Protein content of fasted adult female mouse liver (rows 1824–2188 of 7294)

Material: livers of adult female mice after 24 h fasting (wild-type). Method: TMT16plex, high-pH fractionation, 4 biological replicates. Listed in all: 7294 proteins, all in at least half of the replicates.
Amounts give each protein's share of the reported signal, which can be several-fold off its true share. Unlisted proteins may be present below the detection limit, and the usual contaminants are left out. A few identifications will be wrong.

| rank | symbol | protein | amount (%) |
| --- | --- | --- | --- |
| 1824 | Gfer | FAD-linked sulfhydryl oxidase ALR | 0.015 |
| 1825 | Tomm40 | Mitochondrial import receptor subunit TOM40 homolog | 0.015 |
| 1826 | Rps23 | Small ribosomal subunit protein uS12 | 0.015 |
| 1827 | Cyp2c54 | Cytochrome P450 2C54 | 0.015 |
| 1828 | Ezr | Ezrin | 0.015 |
| 1829 | Mrrf | Ribosome-recycling factor, mitochondrial | 0.015 |
| 1830 | Ndufa5 | NADH dehydrogenase [ubiquinone] 1 alpha subcomplex subunit 5 | 0.015 |
| 1831 | Rab3gap1 | Rab3 GTPase-activating protein catalytic subunit | 0.015 |
| 1832 | Prpf31 | U4/U6 small nuclear ribonucleoprotein Prp31 | 0.015 |
| 1833 | Gprin3 | G protein-regulated inducer of neurite outgrowth 3 | 0.014 |
| 1834 | Itih3 | Inter-alpha-trypsin inhibitor heavy chain H3 | 0.014 |
| 1835 | Ctsf | Cathepsin F | 0.014 |
| 1836 | Galt | Galactose-1-phosphate uridylyltransferase | 0.014 |
| 1837 | Crk | Adapter molecule crk | 0.014 |
| 1838 | Lgals8 | Galectin-8 | 0.014 |
| 1839 | Sorbs3 | Vinexin | 0.014 |
| 1840 | Babam2 | BRISC and BRCA1-A complex member 2 | 0.014 |
| 1841 | Upf2 | Regulator of nonsense transcripts 2 | 0.014 |
| 1842 | Psmd7 | 26S proteasome non-ATPase regulatory subunit 7 | 0.014 |
| 1843 | Tap1 | Antigen peptide transporter 1 | 0.014 |
| 1844 | Lpin2 | Phosphatidate phosphatase LPIN2 | 0.014 |
| 1845 | Rars2 | Probable arginine--tRNA ligase, mitochondrial | 0.014 |
| 1846 | Ddx39b | Spliceosome RNA helicase Ddx39b | 0.014 |
| 1847 | Nsfl1c | NSFL1 cofactor p47 | 0.014 |
| 1848 | Otub1 | Ubiquitin thioesterase OTUB1 | 0.014 |
| 1849 | Gale | UDP-glucose 4-epimerase | 0.014 |
| 1850 | Coa7 | Cytochrome c oxidase assembly factor 7 | 0.014 |
| 1851 | Mrpl39 | Large ribosomal subunit protein mL39 | 0.014 |
| 1852 | Dap3 | Small ribosomal subunit protein mS29 | 0.014 |
| 1853 | Atp6v0d1 | V-type proton ATPase subunit d 1 | 0.014 |
| 1854 | Rbm10 | RNA-binding protein 10 | 0.014 |
| 1855 | Faf2 | FAS-associated factor 2 | 0.014 |
| 1856 | Mfn1 | Mitofusin-1 | 0.014 |
| 1857 | Ears2 | Nondiscriminating glutamyl-tRNA synthetase EARS2, mitochondrial | 0.014 |
| 1858 | Tcof1 | Treacle protein | 0.014 |
| 1859 | Tm9sf2 | Transmembrane 9 superfamily member 2 | 0.014 |
| 1860 | Ube2l3 | Ubiquitin-conjugating enzyme E2 L3 | 0.014 |
| 1861 | Fyco1 | FYVE and coiled-coil domain-containing protein 1 | 0.014 |
| 1862 | Vnn1 | Pantetheinase | 0.014 |
| 1863 | Nup160 | Nuclear pore complex protein Nup160 | 0.014 |
| 1864 | Slc25a23 | Mitochondrial adenyl nucleotide antiporter SLC25A23 | 0.014 |
| 1865 | Trmt10c | tRNA methyltransferase 10 homolog C | 0.014 |
| 1866 | Vps4b | Vacuolar protein sorting-associated protein 4B | 0.014 |
| 1867 | Mrps31 | Small ribosomal subunit protein mS31 | 0.014 |
| 1868 | Rpl23a | Large ribosomal subunit protein uL23 | 0.014 |
| 1869 | Rcc1 | Regulator of chromosome condensation | 0.014 |
| 1870 | Sar1a | small monomeric GTPase | 0.014 |
| 1871 | Spart | Spartin | 0.014 |
| 1872 | Vcpip1 | Deubiquitinating protein VCPIP1 | 0.014 |
| 1873 | Tbrg4 | FAST kinase domain-containing protein 4 | 0.014 |
| 1874 | Ddx17 | Probable ATP-dependent RNA helicase DDX17 | 0.014 |
| 1875 | Ndufaf4 | NADH dehydrogenase [ubiquinone] 1 alpha subcomplex assembly factor 4 | 0.014 |
| 1876 | Efr3a | Protein EFR3 homolog A | 0.014 |
| 1877 | Mrps22 | Small ribosomal subunit protein mS22 | 0.014 |
| 1878 | Dag1 | Dystroglycan 1 | 0.014 |
| 1879 | Bub3 | Mitotic checkpoint protein BUB3 | 0.014 |
| 1880 | Golga3 | Golgin subfamily A member 3 | 0.014 |
| 1881 | Tex2 | Testis-expressed protein 2 | 0.014 |
| 1882 | Ppm1g | Protein phosphatase 1G | 0.014 |
| 1883 | Agk | Acylglycerol kinase, mitochondrial | 0.014 |
| 1884 | Edc4 | Enhancer of mRNA-decapping protein 4 | 0.014 |
| 1885 | Elob | Elongin-B | 0.014 |
| 1886 | Phldb2 | Pleckstrin homology-like domain family B member 2 | 0.014 |
| 1887 | Atg3 | Ubiquitin-like-conjugating enzyme ATG3 | 0.014 |
| 1888 | Prpf3 | U4/U6 small nuclear ribonucleoprotein Prp3 | 0.014 |
| 1889 | Arhgap1 | Rho GTPase-activating protein 1 | 0.014 |
| 1890 | Dkc1 | H/ACA ribonucleoprotein complex subunit DKC1 | 0.014 |
| 1891 | Cpsf1 | Cleavage and polyadenylation specificity factor subunit 1 | 0.014 |
| 1892 | Rbm39 | RNA-binding protein 39 | 0.014 |
| 1893 | Setd3 | Actin-histidine N-methyltransferase | 0.014 |
| 1894 | Nat2 | Arylamine N-acetyltransferase 2 | 0.014 |
| 1895 | Pfkm | ATP-dependent 6-phosphofructokinase, muscle type | 0.014 |
| 1896 | Brap | BRCA1-associated protein | 0.014 |
| 1897 | Dctn2 | Dynactin subunit 2 | 0.014 |
| 1898 | Mrps9 | Small ribosomal subunit protein uS9m | 0.014 |
| 1899 | Hexa | Beta-hexosaminidase subunit alpha | 0.014 |
| 1900 | Cltb | Clathrin light chain B | 0.014 |
| 1901 | B2m | Beta-2-microglobulin | 0.014 |
| 1902 | Ubqln1 | Ubiquilin-1 | 0.014 |
| 1903 | Afmid | Kynurenine formamidase | 0.014 |
| 1904 | Dst | Dystonin | 0.014 |
| 1905 | Sh3bgrl2 | SH3 domain-binding glutamic acid-rich-like protein 2 | 0.014 |
| 1906 | Armt1 | Damage-control phosphatase ARMT1 | 0.014 |
| 1907 | Cdc5l | Cell division cycle 5-like protein | 0.014 |
| 1908 | Khk | Ketohexokinase | 0.014 |
| 1909 | Mocs3 | Adenylyltransferase and sulfurtransferase MOCS3 | 0.014 |
| 1910 | Ighg3 | Ig gamma-3 chain C region | 0.014 |
| 1911 | Nup153 | Nuclear pore complex protein Nup153 | 0.014 |
| 1912 | Pdap1 | 28 kDa heat- and acid-stable phosphoprotein | 0.014 |
| 1913 | Ywhab | 14-3-3 protein beta/alpha | 0.014 |
| 1914 | Sub1 | Activated RNA polymerase II transcriptional coactivator p15 | 0.014 |
| 1915 | Rps7 | Small ribosomal subunit protein eS7 | 0.014 |
| 1916 | Adrm1 | Proteasomal ubiquitin receptor ADRM1 | 0.014 |
| 1917 | Mtx1 | Metaxin-1 | 0.014 |
| 1918 | Nae1 | NEDD8-activating enzyme E1 regulatory subunit | 0.014 |
| 1919 | Nedd4 | E3 ubiquitin-protein ligase NEDD4 | 0.014 |
| 1920 | Atp6v1c1 | V-type proton ATPase subunit C 1 | 0.014 |
| 1921 | Naa10 | N-alpha-acetyltransferase 10 | 0.014 |
| 1922 | Csnk1a1 | Casein kinase I isoform alpha | 0.014 |
| 1923 | Atp6v1e1 | V-type proton ATPase subunit E 1 | 0.014 |
| 1924 | Casp3 | Caspase-3 | 0.014 |
| 1925 | Tbcb | Tubulin-folding cofactor B | 0.014 |
| 1926 | Vwf | von Willebrand factor | 0.014 |
| 1927 | Pgghg | Protein-glucosylgalactosylhydroxylysine glucosidase | 0.014 |
| 1928 | Fcho2 | F-BAR domain only protein 2 | 0.014 |
| 1929 | Cdkn2aip | CDKN2A-interacting protein | 0.014 |
| 1930 | Atad1 | Outer mitochondrial transmembrane helix translocase | 0.014 |
| 1931 | Adh4 | All-trans-retinol dehydrogenase [NAD(+)] ADH4 | 0.014 |
| 1932 | Txn2 | Thioredoxin, mitochondrial | 0.014 |
| 1933 | Rhot1 | Mitochondrial Rho GTPase 1 | 0.014 |
| 1934 | Ik | Protein Red | 0.014 |
| 1935 | Mtrex | Exosome RNA helicase MTR4 | 0.014 |
| 1936 | Tmpo | Lamina-associated polypeptide 2, isoforms alpha/zeta | 0.014 |
| 1937 | Echdc2 | Enoyl-CoA hydratase domain-containing protein 2, mitochondrial | 0.014 |
| 1938 | Mta2 | Metastasis-associated protein MTA2 | 0.014 |
| 1939 | Vps36 | Vacuolar protein-sorting-associated protein 36 | 0.014 |
| 1940 | Ttll12 | Tubulin--tyrosine ligase-like protein 12 | 0.014 |
| 1941 | Celf1 | CUGBP Elav-like family member 1 | 0.014 |
| 1942 | Atrx | Transcriptional regulator ATRX | 0.014 |
| 1943 | Ap3m1 | AP-3 complex subunit mu-1 | 0.014 |
| 1944 | Tor1aip2 | Torsin-1A-interacting protein 2 | 0.014 |
| 1945 | Nat8f1/Nat8b-ps | N-acetyltransferase 8F1 | 0.014 |
| 1946 | St3gal5 | Lactosylceramide alpha-2,3-sialyltransferase | 0.014 |
| 1947 | Uqcrq | Cytochrome b-c1 complex subunit 8 | 0.014 |
| 1948 | Serpina6 | Corticosteroid-binding globulin | 0.014 |
| 1949 | Ppip5k2 | Inositol hexakisphosphate and diphosphoinositol-pentakisphosphate kinase 2 | 0.014 |
| 1950 | Phkg2 | Phosphorylase b kinase gamma catalytic chain, liver/testis isoform | 0.014 |
| 1951 | Hnmt | Histamine N-methyltransferase | 0.014 |
| 1952 | Snrnp70 | U1 small nuclear ribonucleoprotein 70 kDa | 0.014 |
| 1953 | Impa1 | Inositol monophosphatase 1 | 0.014 |
| 1954 | Tsfm | Elongation factor Ts, mitochondrial | 0.014 |
| 1955 | Dis3l2 | DIS3-like exonuclease 2 | 0.014 |
| 1956 | Slco1a4 | Solute carrier organic anion transporter family member 1A4 | 0.014 |
| 1957 | Usp10 | Ubiquitin carboxyl-terminal hydrolase 10 | 0.014 |
| 1958 | Mif | Macrophage migration inhibitory factor | 0.013 |
| 1959 | Plbd2 | Putative phospholipase B-like 2 | 0.013 |
| 1960 | Septin2 | Septin-2 | 0.013 |
| 1961 | Armc1 | Armadillo repeat-containing protein 1 | 0.013 |
| 1962 | Ppfibp1 | Liprin-beta-1 | 0.013 |
| 1963 | Nolc1 | Nucleolar and coiled-body phosphoprotein 1 | 0.013 |
| 1964 | Stt3b | Dolichyl-diphosphooligosaccharide--protein glycosyltransferase subunit STT3B | 0.013 |
| 1965 | Wapl | Wings apart-like protein homolog | 0.013 |
| 1966 | Hao1 | 2-Hydroxyacid oxidase 1 | 0.013 |
| 1967 | Atxn2l | Ataxin-2-like protein | 0.013 |
| 1968 | Vac14 | Protein VAC14 homolog | 0.013 |
| 1969 | Npc1 | NPC intracellular cholesterol transporter 1 | 0.013 |
| 1970 | Snrpb/Snrpn | Small nuclear ribonucleoprotein-associated protein B | 0.013 |
| 1971 | Farp2 | FERM, ARHGEF and pleckstrin domain-containing protein 2 | 0.013 |
| 1972 | Rpl37 | Large ribosomal subunit protein eL37 | 0.013 |
| 1973 | Dtnb | Dystrobrevin beta | 0.013 |
| 1974 | Nt5e | 5'-nucleotidase | 0.013 |
| 1975 | Uba3 | NEDD8-activating enzyme E1 catalytic subunit | 0.013 |
| 1976 | Vdac2 | Non-selective voltage-gated ion channel VDAC2 | 0.013 |
| 1977 | Arhgap5 | Rho GTPase-activating protein 5 | 0.013 |
| 1978 | Slco2b1 | Solute carrier organic anion transporter family member 2B1 | 0.013 |
| 1979 | Ssbp1 | Single-stranded DNA-binding protein, mitochondrial | 0.013 |
| 1980 | Ptrh2 | Peptidyl-tRNA hydrolase 2, mitochondrial | 0.013 |
| 1981 | Parp4 | Protein mono-ADP-ribosyltransferase PARP4 | 0.013 |
| 1982 | Hook3 | Protein Hook homolog 3 | 0.013 |
| 1983 | Cdc42 | Cell division control protein 42 homolog | 0.013 |
| 1984 | Parp3 | Protein mono-ADP-ribosyltransferase PARP3 | 0.013 |
| 1985 | Stab1 | Stabilin-1 | 0.013 |
| 1986 | Pgls | 6-phosphogluconolactonase | 0.013 |
| 1987 | Pxn | Paxillin | 0.013 |
| 1988 | Ndufc2 | NADH dehydrogenase [ubiquinone] 1 subunit C2 | 0.013 |
| 1989 | Rab5c | Ras-related protein Rab-5C | 0.013 |
| 1990 | Ttc39b | Tetratricopeptide repeat protein 39B | 0.013 |
| 1991 | Cask | Peripheral plasma membrane protein CASK | 0.013 |
| 1992 | Slc25a16 | Solute carrier family 25 member 16 | 0.013 |
| 1993 | Aspscr1 | Tether containing UBX domain for GLUT4 | 0.013 |
| 1994 | Il1rap | Interleukin-1 receptor accessory protein | 0.013 |
| 1995 | Lrrc59 | Leucine-rich repeat-containing protein 59 | 0.013 |
| 1996 | Prox1 | Prospero homeobox protein 1 | 0.013 |
| 1997 | Farp1 | FERM, ARHGEF and pleckstrin domain-containing protein 1 | 0.013 |
| 1998 | Nid1 | Nidogen-1 | 0.013 |
| 1999 | Pir | Pirin | 0.013 |
| 2000 | Zfr | Zinc finger RNA-binding protein | 0.013 |
| 2001 | Atp5mk | ATP synthase F(0) complex subunit k, mitochondrial | 0.013 |
| 2002 | Ndufs6 | NADH dehydrogenase [ubiquinone] iron-sulfur protein 6, mitochondrial | 0.013 |
| 2003 | Ndufb5 | NADH dehydrogenase [ubiquinone] 1 beta subcomplex subunit 5, mitochondrial | 0.013 |
| 2004 | Erp29 | Endoplasmic reticulum resident protein 29 | 0.013 |
| 2005 | Rdh11 | Retinol dehydrogenase 11 | 0.013 |
| 2006 | Acbd3 | Golgi resident protein GCP60 | 0.013 |
| 2007 | Tcirg1 | V-type proton ATPase subunit a | 0.013 |
| 2008 | Kng2 | Kininogen 2 | 0.013 |
| 2009 | Ugt2b35 | UDP-glucuronosyltransferase | 0.013 |
| 2010 | Niban1 | Protein Niban 1 | 0.013 |
| 2011 | Tjp3 | Tight junction protein ZO-3 | 0.013 |
| 2012 | Bcs1l | Mitochondrial chaperone BCS1 | 0.013 |
| 2013 | Tra2a | Transformer-2 protein homolog alpha | 0.013 |
| 2014 | Rab6a | Ras-related protein Rab-6A | 0.013 |
| 2015 | Tpm3-rs7 | Tropomyosin 3, related sequence 7 | 0.013 |
| 2016 | Srr | Serine racemase | 0.013 |
| 2017 | Gsta1 | Glutathione S-transferase A1 | 0.013 |
| 2018 | Tmed5 | Transmembrane emp24 domain-containing protein 5 | 0.013 |
| 2019 | Edf1 | Endothelial differentiation-related factor 1 | 0.013 |
| 2020 | Psmb2 | Proteasome subunit beta type-2 | 0.013 |
| 2021 | Ada | Adenosine deaminase | 0.013 |
| 2022 | Eml4 | Echinoderm microtubule-associated protein-like 4 | 0.013 |
| 2023 | Arfgap1 | ADP-ribosylation factor GTPase-activating protein 1 | 0.013 |
| 2024 | Slc27a4 | Long-chain fatty acid transport protein 4 | 0.013 |
| 2025 | Abcb8 | Mitochondrial potassium channel ATP-binding subunit | 0.013 |
| 2026 | Cpne3 | Copine-3 | 0.013 |
| 2027 | Psmd8 | 26S proteasome non-ATPase regulatory subunit 8 | 0.013 |
| 2028 | Slc3a2 | Amino acid transporter heavy chain SLC3A2 | 0.013 |
| 2029 | Rab9a | Ras-related protein Rab-9A | 0.013 |
| 2030 | Krt7 | Keratin, type II cytoskeletal 7 | 0.013 |
| 2031 | Ampd2 | AMP deaminase 2 | 0.013 |
| 2032 | Sult1c2 | Sulfotransferase 1C2 | 0.013 |
| 2033 | Rpl35a | Large ribosomal subunit protein eL33 | 0.013 |
| 2034 | Drg2 | Developmentally-regulated GTP-binding protein 2 | 0.013 |
| 2035 | Psmb6 | Proteasome subunit beta type-6 | 0.013 |
| 2036 | Syap1 | Synapse-associated protein 1 | 0.013 |
| 2037 | Gak | Cyclin-G-associated kinase | 0.013 |
| 2038 | Smu1 | WD40 repeat-containing protein SMU1 | 0.013 |
| 2039 | Gnb2 | Guanine nucleotide-binding protein G(I)/G(S)/G(T) subunit beta-2 | 0.013 |
| 2040 | Samd9l | Sterile alpha motif domain-containing protein 9-like | 0.013 |
| 2041 | Hmgcs1 | Hydroxymethylglutaryl-CoA synthase, cytoplasmic | 0.013 |
| 2042 | Sh3bgrl | Adapter Sh3bgrl | 0.013 |
| 2043 | Slc25a21 | Mitochondrial 2-oxodicarboxylate carrier | 0.013 |
| 2044 | Ewsr1 | RNA-binding protein EWS | 0.013 |
| 2045 | Exoc8 | Exocyst complex component 8 | 0.013 |
| 2046 | Eml2 | Echinoderm microtubule-associated protein-like 2 | 0.013 |
| 2047 | Prkag1 | 5'-AMP-activated protein kinase subunit gamma-1 | 0.013 |
| 2048 | Serpinh1 | Serpin H1 | 0.013 |
| 2049 | Ubxn4 | UBX domain-containing protein 4 | 0.013 |
| 2050 | Fubp1 | Far upstream element-binding protein 1 | 0.013 |
| 2051 | Dnajc25 | DnaJ homolog subfamily C member 25 | 0.013 |
| 2052 | Cyp2c70 | Cytochrome P450 2C70 | 0.013 |
| 2053 | Cab39 | Calcium-binding protein 39 | 0.013 |
| 2054 | Cyp4f13 | Cytochrome P450 CYP4F13 | 0.013 |
| 2055 | Smarca4 | SWI/SNF-related matrix-associated actin-dependent regulator of chromatin subfamily A member 4 | 0.013 |
| 2056 | Luc7l3 | Luc7-like protein 3 | 0.013 |
| 2057 | Tf | Serotransferrin | 0.013 |
| 2058 | Cpsf6 | Cleavage and polyadenylation specificity factor subunit 6 | 0.013 |
| 2059 | Pde2a | cGMP-dependent 3',5'-cyclic phosphodiesterase | 0.013 |
| 2060 | Rpl15 | Large ribosomal subunit protein eL15 | 0.013 |
| 2061 | Pgrmc2 | Membrane-associated progesterone receptor component 2 | 0.013 |
| 2062 | Urah | 5-hydroxyisourate hydrolase | 0.013 |
| 2063 | Snap23 | Synaptosomal-associated protein 23 | 0.013 |
| 2064 | Stat6 | Signal transducer and transcription activator 6 | 0.013 |
| 2065 | Tinagl1 | Tubulointerstitial nephritis antigen-like | 0.013 |
| 2066 | Vtn | Vitronectin | 0.013 |
| 2067 | Sel1l | Protein sel-1 homolog 1 | 0.013 |
| 2068 | Cyp2c40 | Cytochrome P450 2C40 | 0.013 |
| 2069 | Mrps35 | Small ribosomal subunit protein mS35 | 0.013 |
| 2070 | Col6a5 | Collagen alpha-5(VI) chain | 0.013 |
| 2071 | Nup107 | Nuclear pore complex protein Nup107 | 0.013 |
| 2072 | Adi1 | Acireductone dioxygenase | 0.013 |
| 2073 | Os9 | Protein OS-9 | 0.013 |
| 2074 | Rapgef4 | Rap guanine nucleotide exchange factor 4 | 0.013 |
| 2075 | Eif2b4 | Translation initiation factor eIF2B subunit delta | 0.013 |
| 2076 | Pank1 | Pantothenate kinase 1 | 0.013 |
| 2077 | Fubp3 | Far upstream element (FUSE) binding protein 3 | 0.013 |
| 2078 | Ehd4 | EH domain-containing protein 4 | 0.013 |
| 2079 | Eif2b5 | Translation initiation factor eIF2B subunit epsilon | 0.013 |
| 2080 | Aacs | Acetoacetyl-CoA synthetase | 0.013 |
| 2081 | Rsl1d1 | Ribosomal L1 domain-containing protein 1 | 0.013 |
| 2082 | Gclm | Glutamate--cysteine ligase regulatory subunit | 0.013 |
| 2083 | C2cd2l | Phospholipid transfer protein C2CD2L | 0.013 |
| 2084 | Serpinb9 | Leukocyte elastase inhibitor | 0.013 |
| 2085 | Pnpo | Pyridoxine-5'-phosphate oxidase | 0.013 |
| 2086 | Itprid2 | Protein ITPRID2 | 0.013 |
| 2087 | Tbc1d8b | TBC1 domain family member 8B | 0.013 |
| 2088 | Abcg2 | Broad substrate specificity ATP-binding cassette transporter ABCG2 | 0.013 |
| 2089 | Man2c1 | Alpha-mannosidase 2C1 | 0.013 |
| 2090 | Hspb1 | Heat shock protein beta-1 | 0.013 |
| 2091 | Hprt1 | Hypoxanthine-guanine phosphoribosyltransferase | 0.012 |
| 2092 | Ndufb7 | NADH dehydrogenase [ubiquinone] 1 beta subcomplex subunit 7 | 0.012 |
| 2093 | Gm2a | Ganglioside GM2 activator | 0.012 |
| 2094 | Ddt | D-dopachrome decarboxylase | 0.012 |
| 2095 | Selenoo | Protein adenylyltransferase SelO, mitochondrial | 0.012 |
| 2096 | Akt2 | RAC-beta serine/threonine-protein kinase | 0.012 |
| 2097 | Exosc10 | Exosome complex component 10 | 0.012 |
| 2098 | Srsf5 | Serine/arginine-rich splicing factor 5 | 0.012 |
| 2099 | Dis3 | Exosome complex exonuclease RRP44 | 0.012 |
| 2100 | Rad21 | Double-strand-break repair protein rad21 homolog | 0.012 |
| 2101 | Alg5 | Dolichyl-phosphate beta-glucosyltransferase | 0.012 |
| 2102 | Nck1 | SH2/SH3 adapter protein Nck1 | 0.012 |
| 2103 | Fabp4 | Fatty acid-binding protein, adipocyte | 0.012 |
| 2104 | Wdr91 | WD repeat-containing protein 91 | 0.012 |
| 2105 | Csnk2b | Casein kinase II subunit beta | 0.012 |
| 2106 | Acox3 | Peroxisomal acyl-coenzyme A oxidase 3 | 0.012 |
| 2107 | Ufd1 | Ubiquitin recognition factor in ER-associated degradation protein 1 | 0.012 |
| 2108 | Tmem33 | Transmembrane protein 33 | 0.012 |
| 2109 | Adck5 | Uncharacterized aarF domain-containing protein kinase 5 | 0.012 |
| 2110 | Ppm1b | Protein phosphatase 1B | 0.012 |
| 2111 | Sugct | Succinyl-CoA:glutarate CoA-transferase | 0.012 |
| 2112 | Tsg101 | Tumor susceptibility gene 101 protein | 0.012 |
| 2113 | Cd36 | Platelet glycoprotein 4 | 0.012 |
| 2114 | Srsf2 | Serine/arginine-rich splicing factor 2 | 0.012 |
| 2115 | Eloa | Elongin-A | 0.012 |
| 2116 | Vps45 | Vacuolar protein sorting-associated protein 45 | 0.012 |
| 2117 | Eif4g3 | Eukaryotic translation initiation factor 4 gamma 3 | 0.012 |
| 2118 | Atp5f1e | ATP synthase F(1) complex subunit epsilon, mitochondrial | 0.012 |
| 2119 | Hook1 | Protein Hook homolog 1 | 0.012 |
| 2120 | Bag6 | Large proline-rich protein BAG6 | 0.012 |
| 2121 | Ldah | Lipid droplet-associated hydrolase | 0.012 |
| 2122 | Sult2a8 | Sulfotransferase 2A8 | 0.012 |
| 2123 | Nemf | Ribosome quality control complex subunit NEMF | 0.012 |
| 2124 | Scarb1 | Scavenger receptor class B member 1 | 0.012 |
| 2125 | Agt | Angiotensinogen | 0.012 |
| 2126 | Trrap | Transformation/transcription domain-associated protein | 0.012 |
| 2127 | Vars2 | Valine--tRNA ligase, mitochondrial | 0.012 |
| 2128 | Raph1 | Ras association (RalGDS/AF-6) and pleckstrin homology domains 1 | 0.012 |
| 2129 | Pdcd6 | Programmed cell death protein 6 | 0.012 |
| 2130 | Ngly1 | Peptide-N(4)-(N-acetyl-beta-glucosaminyl)asparagine amidase | 0.012 |
| 2131 | Uros | Uroporphyrinogen-III synthase | 0.012 |
| 2132 | Rpl14 | Large ribosomal subunit protein eL14 | 0.012 |
| 2133 | Tm7sf2 | Delta(14)-sterol reductase TM7SF2 | 0.012 |
| 2134 | A1bg | Alpha-1B-glycoprotein | 0.012 |
| 2135 | U2af1 | Splicing factor U2AF 35 kDa subunit | 0.012 |
| 2136 | Alyref | THO complex subunit 4 | 0.012 |
| 2137 | Grb2 | Growth factor receptor-bound protein 2 | 0.012 |
| 2138 | Fdx1 | Adrenodoxin, mitochondrial | 0.012 |
| 2139 | Rcc2 | Protein RCC2 | 0.012 |
| 2140 | Tiprl | TIP41-like protein | 0.012 |
| 2141 | Hsd17b7 | 3-keto-steroid reductase/17-beta-hydroxysteroid dehydrogenase 7 | 0.012 |
| 2142 | Fam83h | Protein FAM83H | 0.012 |
| 2143 | Acp5 | Tartrate-resistant acid phosphatase type 5 | 0.012 |
| 2144 | Sts | Steryl-sulfatase | 0.012 |
| 2145 | Rnf123 | E3 ubiquitin-protein ligase RNF123 | 0.012 |
| 2146 | Ckap4 | Cytoskeleton-associated protein 4 | 0.012 |
| 2147 | Rufy3 | Protein RUFY3 | 0.012 |
| 2148 | Abcb10 | ATP-binding cassette sub-family B member 10, mitochondrial | 0.012 |
| 2149 | Tpm1 | Tropomyosin 1, alpha | 0.012 |
| 2150 | Wnk1 | Serine/threonine-protein kinase WNK1 | 0.012 |
| 2151 | Sin3a | Paired amphipathic helix protein Sin3a | 0.012 |
| 2152 | Tbc1d9b | TBC1 domain family member 9B | 0.012 |
| 2153 | Myof | Myoferlin | 0.012 |
| 2154 | Mmaa | Methylmalonic aciduria type A homolog, mitochondrial | 0.012 |
| 2155 | Epb41l1 | Band 4.1-like protein 1 | 0.012 |
| 2156 | Mcat | Malonyl-CoA-acyl carrier protein transacylase, mitochondrial | 0.012 |
| 2157 | Zfyve1 | Zinc finger FYVE domain-containing protein 1 | 0.012 |
| 2158 | Gstm3 | Glutathione S-transferase Mu 3 | 0.012 |
| 2159 | Pmm2 | Phosphomannomutase 2 | 0.012 |
| 2160 | Gucy1b1 | Guanylate cyclase soluble subunit beta-1 | 0.012 |
| 2161 | Aifm2 | Ferroptosis suppressor protein 1 | 0.012 |
| 2162 | Gas2 | Growth arrest-specific protein 2 | 0.012 |
| 2163 | Hypk | Huntingtin-interacting protein K | 0.012 |
| 2164 | Cyp2c68 | Cytochrome P450, family 2, subfamily c, polypeptide 68 | 0.012 |
| 2165 | Ccdc25 | Coiled-coil domain-containing protein 25 | 0.012 |
| 2166 | Itga5 | Integrin alpha-5 | 0.012 |
| 2167 | Eif4e | Eukaryotic translation initiation factor 4E | 0.012 |
| 2168 | Prpf4 | U4/U6 small nuclear ribonucleoprotein Prp4 | 0.012 |
| 2169 | Rpl38 | Large ribosomal subunit protein eL38 | 0.012 |
| 2170 | Lgmn | Legumain | 0.012 |
| 2171 | Macrod1 | ADP-ribose glycohydrolase MACROD1 | 0.012 |
| 2172 | Lyplal1 | Lysophospholipase-like protein 1 | 0.012 |
| 2173 | Ece1 | Endothelin-converting enzyme 1 | 0.012 |
| 2174 | Tap2 | Antigen peptide transporter 2 | 0.012 |
| 2175 | Srsf6 | Serine/arginine-rich splicing factor 6 | 0.012 |
| 2176 | Cyp4b1 | Cytochrome P450 4B1 | 0.012 |
| 2177 | Eif2b2 | Translation initiation factor eIF2B subunit beta | 0.012 |
| 2178 | Akr1e2 | 1,5-anhydro-D-fructose reductase | 0.012 |
| 2179 | Mrpl19 | Large ribosomal subunit protein bL19m | 0.012 |
| 2180 | Get3 | ATPase GET3 | 0.012 |
| 2181 | Nmi | N-myc-interactor | 0.012 |
| 2182 | Nudt7 | Peroxisomal coenzyme A diphosphatase NUDT7 | 0.012 |
| 2183 | Rab8a | Ras-related protein Rab-8A | 0.012 |
| 2184 | Exoc2 | Exocyst complex component 2 | 0.012 |
| 2185 | Coq3 | Ubiquinone biosynthesis O-methyltransferase, mitochondrial | 0.012 |
| 2186 | Ufsp2 | Ufm1-specific protease 2 | 0.012 |
| 2187 | Pex3 | Peroxisomal biogenesis factor 3 | 0.012 |
| 2188 | Cpn2 | Carboxypeptidase N subunit 2 | 0.012 |